Staphylococcus aureus mutL (DNA mismatch repair protein MutL)

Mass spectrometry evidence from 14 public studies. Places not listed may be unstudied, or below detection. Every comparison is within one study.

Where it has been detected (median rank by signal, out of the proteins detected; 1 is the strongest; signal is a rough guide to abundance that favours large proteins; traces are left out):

* cultured cells; #760 of 1500 (10 studies, middle half 700 to 860)

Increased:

* cefazolin (16 µg/mL) vs untreated — Staphylococcus aureus USA300 JE2 cultures in BHI broth — 4.6-fold (n=3)
* growth on bovine serum vs growth on BHI — Staphylococcus aureus JE2 (MRSA) cultures grown on agar — 5.6-fold (n=5)
* growth in milk vs growth on BHI — Staphylococcus aureus JE2 (MRSA) cultures grown on agar — 2.2-fold (n=5)

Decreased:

* monensin-resistant mutant 3 vs susceptible parent strain — Staphylococcus aureus USA300 JE2 strains grown in Mueller-Hinton broth — 1.3-fold (n=2)
* growth in milk vs growth on bovine serum — Staphylococcus aureus JE2 (MRSA) cultures grown on agar — 2.3-fold (n=5)
* TiO2 nanotube surface vs plain 3D-printed titanium surface — Staphylococcus aureus NCTC 8325 bacteria adhered to 3D-printed Ti-6Al-4V ELI surfaces for 8 h — 1.5-fold (n=3)